## 5565921 (Alpha-1,4 glucan phosphorylase) in Aedes aegypti

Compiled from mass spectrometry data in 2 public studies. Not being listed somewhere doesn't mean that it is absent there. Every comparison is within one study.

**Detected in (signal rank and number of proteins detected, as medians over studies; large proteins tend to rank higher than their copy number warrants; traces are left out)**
testis (Aedes aegypti with Wolbachia pipientis) [#1 of 2400 (1 study)]
embryo (Aedes aegypti with Wolbachia pipientis) [#9 of 1000 (1 study)]
larva [#130 of 860 (1 study)]
adult female [#190 of 450 (1 study)]